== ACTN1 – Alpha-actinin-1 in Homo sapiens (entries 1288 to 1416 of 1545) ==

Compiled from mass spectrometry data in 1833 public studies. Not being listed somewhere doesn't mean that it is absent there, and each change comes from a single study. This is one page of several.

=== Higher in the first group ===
  blood plasma fractions of elderly patients after depletion of abundant proteins | activated platelet-rich plasma vs platelet-poor plasma | 44x (n=32)
  human Calu-3 cells | SARS-CoV-2 infection (24 h) vs mock | 2x (n=3)
  cerebrospinal fluid from human patients | subarachnoid hemorrhage vs control | 2.4x (n=4)
  secreted proteins in serum-free culture supernatant of primary human dermal fibroblasts | P2 + P5 peptides vs untreated | 1.9x (n=3)
  embryoid bodies differentiated from human HS980 embryonic stem cells vs human HS980 embryonic stem cells | embryoid body differentiation vs undifferentiated stem cells | 1.4x (n=3)
  pan-cytokeratin-positive keratinocytes laser-microdissected from FFPE skin biopsies of people | DRESS vs healthy skin | 2.6x (n=5)
  pan-cytokeratin-positive keratinocytes laser-microdissected from FFPE skin biopsies of people | toxic epidermal necrolysis vs healthy skin | 3.1x (n=5)
  esophageal biopsies from people | active eosinophilic esophagitis vs controls without active disease | 2.2x (n=15)
  esophageal biopsies from humans | Barrett's esophagus vs normal esophagus | 4.4x (n=5)
  human EW-3 Ewing sarcoma cells with doxycycline-inducible EWSR1-ERG shRNA | doxycycline-induced EWSR1-ERG knockdown vs untreated | 1.6x (n=3)
  human GSC456 glioblastoma stem cells | YRDC knockdown vs control knockdown, both in high threonine medium | 1.6x (n=4)
  human HAP1 cells | USP18 knockout vs wild type, both treated with IFN | 1.7x (n=3)
  human HCT116 colorectal cancer cells | CSC-enriched spheroids in serum-free 3D culture vs adherent parental cells in serum-containing medium | 1.6x (n=3)
  left ventricular myocardium of adult women | non-peripartum cardiomyopathy vs healthy donors | 2.1x (n=4)
  human Flp-In T-REx HEK293 cells inducibly expressing V5-FLAG-tagged GCase or empty vector | E326K GCase overexpression vs empty vector | 1.4x (n=2)
  human HEK293 cells | ATP5F1B knockout vs wild type | 2.5x (n=3)
  human HEK293 cells | SDHA knockout vs control | 2.4x (n=3)
  human HEK293 wild-type cells | hypoxia (1% O2, 1 week) vs normoxia (21% O2) | 1.7x (n=3)
  extracellular vesicles from human HEK-293T cells | TSPAN2 overexpression vs CD63 overexpression | 1.5x (n=3)
  human HEK293T cells | abasic-modified miR-34a vs negative control siRNA | 2.1x (n=5)
  human HFFF-TERT fibroblasts, cell-surface glycoprotein enrichment | vaccinia virus infection (18 h) vs mock | 1.8x (n=2)
  human HL-60 cells | ATRA (10 µM, 72 h) vs no ATRA, wild type | 1.6x (n=2)
  human hTERT RPE-1 retinal pigment epithelial cells | ionizing radiation-induced senescence vs proliferating cells | 1.8x (n=4)
  human Huh7.5 hepatoma cells transduced with lentivirus | Zika virus infection vs mock, in empty-vector control cells | 2.1x (n=4)
  H9 human embryonic stem cells differentiating into induced neurons by NGN2 induction | day 1 vs day 0 of neuronal differentiation | 2.6x (n=2)
  H9 human embryonic stem cells differentiating into induced neurons by NGN2 induction | day 2 vs day 0 of neuronal differentiation | 2.6x (n=2)
  H9 human embryonic stem cells differentiating into induced neurons by NGN2 induction | day 4 vs day 0 of neuronal differentiation | 1.9x (n=2)
  H9 human embryonic stem cells differentiating into induced neurons by NGN2 induction | day 6 vs day 0 of neuronal differentiation | 1.5x (n=2)
  laser-microdissected inner epidermis (excluding stratum corneum) of human skin biopsies | lesional vs non-lesional skin of psoriasis patients | 2.6x (n=8)
  laser-microdissected inner epidermis (excluding stratum corneum) of human skin biopsies | lesional psoriasis skin vs healthy control skin | 4.3x (n=8)
  intestinal biopsies (ileum or colon) from newly diagnosed, treatment-naive patients and healthy controls | Crohn's disease vs healthy control | 1.6x (n=67)
  decellularized extracellular matrix deposited by iPSC-derived cardiac fibroblasts | pro-fibrotic conditions (no bFGF, higher seeding density) vs control (bFGF) | 8.6x (n=3)
  human iPSC-derived cardiomyocytes | day 60 vs day 5 of maturation, wild type | 4.3x (n=3)
  human iPSC-derived cardiomyocytes | day 60 vs day 5 of maturation, cTnC D65A mutant | 8.2x (n=3)
  human iPSC-derived endothelial cells vs human induced pluripotent stem cells | iPSC-derived endothelial cells (day 21) vs undifferentiated iPSCs | 6.3x (n=3)
  human induced pluripotent stem cells differentiated into keratinocytes in culture | day 17 of differentiation vs day 0 | 1.9x (n=5)
  human induced pluripotent stem cells differentiated into keratinocytes in culture | passage 0 vs day 17 of differentiation | 2.3x (n=5)
  human K029A melanoma cells | chronic BRAF-inhibitor resistant vs parental, both DMSO-treated | 1.7x (n=3)
  lysosomes isolated by Lyso-IP from human K562 CRISPRi cells (total lysosomal extract) | MYLIP knockdown vs non-targeting control | 1.4x (n=3)
  kidney organoids differentiated from human induced pluripotent stem cells | day 34 vs day 22 of differentiation | 3.2x (n=3)
  left ventricular myocardial tissue of human adults | aortic valve stenosis vs mitral valve regurgitation | 1.5x (n=17)
  RIPA-soluble protein fraction of human liver tissue | severe alcohol-related hepatitis vs healthy liver | 2x (n=11)
  lung tissue biopsies from adult patients | idiopathic pulmonary fibrosis vs control | 1.6x (n=11)
  soluble protein fraction of human lung tissue | idiopathic pulmonary fibrosis vs non-ILD control | 1.8x (n=5)
  airway cells laser-microdissected from human lung tissue sections | fibrotic honeycomb airways vs non-fibrotic control airways | 1.7x (n=6)
  monocyte-derived myeloid cells from healthy human blood donors vs monocytes from healthy human blood donors | M2 macrophages vs monocytes | 1.5x (n=3)
  human MCF10A cells | TGF-β1 (10 days) vs untreated | 1.9x (n=2)
  human MCF7 breast cancer cells | miR-200c knockout vs wild type, both treated with 5 µM doxorubicin for 6 h | 1.6x (n=3)
  human MCF-7 breast cancer cells | FGF2 (24 h) vs control | 2.2x (n=3)
  human MCF-7 breast cancer cells | FGF4 (24 h) vs control | 1.9x (n=3)
  serum-free culture medium of human MDA-MB-231 breast cancer cells | palbociclib (7 days) vs DMSO | 1.4x (n=3)
  human MHH-ES-1 Ewing sarcoma cells with doxycycline-inducible EWSR1-FLI1 shRNA | doxycycline-induced EWSR1-FLI1 knockdown vs untreated | 1.8x (n=3)
  human MO3.13 oligodendroglial cell line | PMA vs untreated | 1.7x (n=3)
  in vitro polarized macrophages derived from blood monocytes of healthy donors | M1 polarization (LPS + IFN-gamma) vs M2 polarization (IL-4 + IL-13) | 2x (n=3)
  culture supernatant of human N/TERT keratinocytes grown on fibronectin | HPV8-E7 wild type vs empty vector | 1.6x (n=6)
  human OCI-Ly7 diffuse large B cell lymphoma cells | EZH2 inhibitor vs DMSO | 2x (n=4)
  human PANC-1 pancreatic cancer cells | RMC-7977 (168 h) vs DMSO | 1.6x (n=3)
  formalin-fixed paraffin-embedded pancreas tissue from people | pancreatic ductal adenocarcinoma vs normal | 3.9x (n=9)
  human PC3 prostate cancer cells vs human RWPE-1 benign prostate epithelial cells | PC3 prostate cancer cells vs benign RWPE-1 cells, both in MEM | 5.8x (n=3)
  prostate tissue from men after radical prostatectomy | prostate cancer (all five grades pooled) vs benign prostatic hyperplasia | 1.7x (n=5)
  human RD-ES Ewing sarcoma cells with doxycycline-inducible EWSR1-FLI1 shRNA | doxycycline-induced EWSR1-FLI1 knockdown vs untreated | 1.5x (n=3)
  human induced pluripotent stem cell-derived retinal pigment epithelium monolayers | 48 h after enzymatic dissociation vs undissociated monolayer | 1.4x (n=3)
  right ventricular myocardium of human hearts | HFrEF with right ventricular dysfunction vs non-failing donor hearts | 1.7x (n=10)
  full-thickness skin biopsies from leg wounds of healthy older adults | 2 days after wounding vs 1 day after wounding | 1.5x (n=14)
  patient-derived SU-DIPGXIII diffuse midline glioma cells | FB23-2 (8 µM, 24 h) vs DMSO | 1.8x (n=3)
  postoperative abdominal drain fluid from patients after pancreatic surgery | postoperative leakage vs no leakage, day 3 after surgery | 2x (n=14)
  PMA-differentiated human THP-1 macrophages vs human THP-1 cells | PMA-differentiated M0 macrophages vs undifferentiated THP-1 monocytes | 1.5x (n=3)
  human U251 glioblastoma cells under continuous temozolomide treatment | temozolomide for 6 days vs untreated | 1.5x (n=5)
  human U251 glioblastoma cells under continuous temozolomide treatment | temozolomide for 10 days vs untreated | 1.5x (n=5)
  extracellular vesicles from human U266 multiple myeloma cells vs extracellular vesicles from human MM.1s multiple myeloma cells | U266 EVs vs MM.1s EVs | 97x (n=3)
  human WI-38 fibroblast cells | aging vs control | 2.1x

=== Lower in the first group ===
  human 22Rv1 prostate cancer cells vs human RWPE-1 benign prostate epithelial cells | 22Rv1 prostate cancer cells vs benign RWPE-1 cells, both in MEM | 2.3x (n=3)
  adrenal gland tissue from children | adrenocortical tumour vs normal adrenal tissue | 2.3x (n=32)
  primary human brain astrocytes cultured from healthy cortical tissue | SARS-CoV-2 infection vs mock | 1.7x (n=3)
  primary human brain astrocytes cultured from healthy cortical tissue | HIV-1 and SARS-CoV-2 co-infection vs mock | 1.8x (n=3)
  large extracellular vesicles isolated from blood plasma of healthy adults | 7 days storage vs immediate processing, citrate tube | 3.4x (n=3)
  human cerebral organoids derived from stem cells | day 25 vs day 0 of differentiation | 1.4x (n=4)
  human cerebral organoids derived from stem cells | day 43 vs day 0 of differentiation | 1.7x (n=4)
  human cerebral organoids derived from stem cells | day 70 vs day 0 of differentiation | 1.8x (n=4)
  human cerebral organoids derived from stem cells | day 120 vs day 0 of differentiation | 1.6x (n=4)
  conditioned basal media from primary human coronary artery smooth muscle cells | wild-type anastellin (30 µM, 24 h) vs untreated | 5.1x (n=3)
  cortical neurons differentiated from human induced pluripotent stem cells vs neural progenitor cells differentiated from human induced pluripotent stem cells | neurons vs neural progenitor cells | 22x (n=6)
  10-week cortical organoids differentiated from human induced pluripotent stem cells vs human induced pluripotent stem cells (UCLiOO017-A-1 line) | cortical organoids (IDMA medium) vs undifferentiated iPSCs | 5.5x (n=3)
  10-week cortical organoids differentiated from human induced pluripotent stem cells vs human induced pluripotent stem cells (UCLiOO017-A-1 line) | cortical organoids (BrainPhys medium) vs undifferentiated iPSCs | 5.5x (n=3)
  normal human dermal fibroblasts cultured in vitro | conversion into adipocyte-like cells vs non-converted fibroblasts | 1.5x (n=6)
  human neural stem cells differentiated in culture for 14 days vs human neural stem cells in culture | 14 days of differentiation (PBS) vs undifferentiated | 3.1x (n=3)
  human neocortex-derived neuroepithelial stem cell cultures | 30 days of differentiation vs undifferentiated stem cells | 4.9x (n=3)
  human neocortex-derived neuroepithelial stem cell cultures | 60 days of differentiation vs undifferentiated stem cells | 4.1x (n=3)
  human neocortex-derived neuroepithelial stem cell cultures | 90 days of differentiation vs undifferentiated stem cells | 5.7x (n=3)
  human neocortex-derived neuroepithelial stem cell cultures | 120 days of differentiation vs undifferentiated stem cells | 3.7x (n=2)
  adipocytes differentiated in culture from stromal vascular fraction cells of human subcutaneous adipose tissue | rosiglitazone vs solvent control | 1.6x (n=7)
  primary normal human epidermal keratinocytes (NHEK) expanded in culture | UVA irradiation (7 days) vs unirradiated | 2.5x (n=3)
  human HaCaT keratinocyte cells transduced with lentiviral shRNA | filaggrin shRNA knockdown vs scrambled shRNA control | 1.5x (n=4)
  human hematopoietic stem cells cultured ex vivo | day 11 vs day 7 of culture | 2.1x (n=4)
  human HFF-1 foreskin fibroblasts | HCMV infection (72 h) vs mock, in wild-type cells | 2x (n=4)
  human HFF-1 foreskin fibroblasts | HCMV infection (72 h) vs mock, in ZAP knockout cells | 1.7x (n=4)
  human Huh7 hepatoma cells | MERS-CoV infection (24 h) vs mock | 1.4x (n=3)
  human hiPSC-derived Ngn2-induced neurons vs human hiPSCs | Ngn2-induced neurons (18 days) vs hiPSCs | 4.5x (n=2)
  human iPSC-derived NGN2-induced glial-free excitatory neurons (igNeurons) differentiated from iPSCs | 9 days of differentiation vs undifferentiated iPSCs | 2.4x (n=3)
  human iPSC-derived NGN2-induced glial-free excitatory neurons (igNeurons) differentiated from iPSCs | day 40 neurons vs undifferentiated iPSCs | 4.2x (n=3)
  human iPSC-derived cells carrying doxycycline-inducible NGN2, cultured feeder-free | day 7 of neuronal induction vs undifferentiated iPSCs | 2.9x (n=3)
  human iPSC-derived cells carrying doxycycline-inducible NGN2, cultured feeder-free | day 14 of neuronal induction vs undifferentiated iPSCs | 4.2x (n=3)
  infrarenal abdominal aorta tissue from human adults | aneurysm tissue without thrombus vs control aorta | 2.6x (n=5)
  human KOLF2.1J iPSCs differentiated into neurons in culture | day 7 of neuronal differentiation vs undifferentiated iPSCs | 1.9x (n=5)
  human KOLF2.1J iPSCs differentiated into neurons in culture | day 10 of neuronal differentiation vs undifferentiated iPSCs | 1.9x (n=5)
  human KOLF2.1J iPSCs differentiated into neurons in culture | day 14 of neuronal differentiation vs undifferentiated iPSCs | 1.8x (n=5)
  human KOLF2.1J iPSCs differentiated into neurons in culture | day 21 of neuronal differentiation vs undifferentiated iPSCs | 2.6x (n=5)
  human KOLF2.1J iPSCs differentiated into neurons in culture | day 28 of neuronal differentiation vs undifferentiated iPSCs | 3.1x (n=5)
  human NGN3-inducible iPSC-derived neurons (NGN3m line) differentiated in culture | day 5 vs day 0 of doxycycline-induced NGN3 differentiation | 1.7x (n=3)
  human Ff-I01 iPSCs differentiated into hepatocyte-like cells in 2D culture | day 7 of differentiation vs day 0 iPSCs | 1.7x (n=3)
  human Ff-I01 iPSCs differentiated into hepatocyte-like cells in 2D culture | day 9 of differentiation vs day 0 iPSCs | 1.4x (n=3)
  human Ff-I01 iPSCs differentiated into hepatocyte-like cells in 2D culture | day 11 of differentiation vs day 0 iPSCs | 2x (n=3)
  human Ff-I01 iPSCs differentiated into hepatocyte-like cells in 2D culture | day 13 of differentiation vs day 0 iPSCs | 1.9x (n=3)
  human Ff-I01 iPSCs differentiated into hepatocyte-like cells in 2D culture | day 17 of differentiation vs day 0 iPSCs | 1.5x (n=2)
  human jejunal enteroids derived from adult stem cells | basal-out suspension culture vs Matrigel culture, both in differentiation medium for 6 days | 1.7x (n=4)
  lysosomes isolated by Lyso-IP from human K562 CRISPRi cells (total lysosomal extract) | ATP6V1E1 knockdown vs non-targeting control | 2.7x (n=3)
  immortalized human KM155C25 skeletal muscle satellite cells | differentiation day 3 (72 h) vs proliferating myoblasts (day -1) | 1.4x (n=3)
  human LNCaP prostate cancer cells vs human RWPE-1 benign prostate epithelial cells | LNCaP prostate cancer cells vs benign RWPE-1 cells, both in MEM | 2.7x (n=3)
  human LUHMES cells differentiated towards neurons in culture | day 15 of differentiation vs day 0, wild type | 1.9x (n=3)
  human MCF-7 breast cancer cells FACS-sorted from 3D spheroids | co-culture with neural progenitor cells vs spheroids alone | 1.4x (n=4)
  human MDA-MB-231 triple-negative breast cancer cells | radioresistant vs parental (radiosensitive) | 1.7x (n=3)
  primary human monocyte-derived macrophages differentiated in vitro from blood CD14+ monocytes | M2a (M-CSF, then IL-4 and IL-13) vs M1 (GM-CSF, then LPS and IFN-γ) | 2.2x (n=4)
  primary human monocyte-derived macrophages differentiated in vitro from blood CD14+ monocytes | M2c (M-CSF, then IL-10) vs M1 (GM-CSF, then LPS and IFN-γ) | 1.9x (n=4)
  neural progenitor cells differentiated from human induced pluripotent stem cells vs human induced pluripotent stem cells | neural progenitor cells vs pluripotent stem cells | 1.8x (n=6)
  3D neural stem cell spheroids derived from human SBAD2 iPSCs by neural induction vs human SBAD2 induced pluripotent stem cells | day 21 neural stem cells vs day 0 iPSCs | 2.5x (n=5)
  primary proximal tubular epithelial cells cultured from human kidney | hypoxia (1% O2, 24 h) vs normoxia (20% O2, 24 h) | 1.4x (n=3)
  human ReNcell neural stem cells differentiated into neurons | day 8 vs day 0 of neuronal induction, 2D culture | 1.5x (n=2)
  human ReNcell neural stem cells differentiated into neurons | day 18 vs day 0 of neuronal induction, 2D culture | 1.5x (n=2)
  human ReNcell neural stem cells differentiated into neurons | day 8 vs day 0 of neuronal induction, 3D culture | 1.9x (n=2)